**CG17338 (LD28489p) in Drosophila melanogaster [Q8MT77]**

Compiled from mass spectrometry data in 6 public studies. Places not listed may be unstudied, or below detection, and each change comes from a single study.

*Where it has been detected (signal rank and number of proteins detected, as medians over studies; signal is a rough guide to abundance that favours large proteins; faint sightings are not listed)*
- larva	#3000 of 5000 (1 study)
- prepupa	#4200 of 6900 (1 study)

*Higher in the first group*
- POLγ exonuclease-deficient mtDNA mutator vs tamas wild-type control, in fat body of third instar Drosophila melanogaster larvae: 3× (n=4)
- Lsp2 knockdown vs control, in Drosophila melanogaster prepupae: 1.5× (n=6)
- Virilizer knockdown vs lacZ control knockdown, in Drosophila S2R+ cells: 1.8× (n=4)

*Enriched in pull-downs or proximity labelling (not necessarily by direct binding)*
- cytosolic V5-TurboID vs lacZ without TurboID, in NeutrAvidin pull-downs of biotinylated proteins from fat body of Drosophila melanogaster larvae 0 h after wing imaginal disc ablation: 4.3× (n=3)
- cytosolic V5-TurboID vs lacZ without TurboID, in NeutrAvidin pull-downs of biotinylated proteins from fat body of non-ablated Drosophila melanogaster larvae, sampled at the 0 h time point: 13× (n=3)
- Shu-FLAG pull-down vs luciferase-FLAG pull-down, in anti-FLAG pull-downs from Drosophila melanogaster OSCs expressing Shu-FLAG vs anti-FLAG pull-downs from Drosophila melanogaster OSCs expressing luciferase-FLAG: quantified only in Shu-FLAG (n=3)
- Cmb:GFP with GFP nanobody-TurboID vs flies without Cmb:GFP, in streptavidin pull-downs from testes lysates of Drosophila expressing GFP nanobody-TurboID: 2.1× (n=3)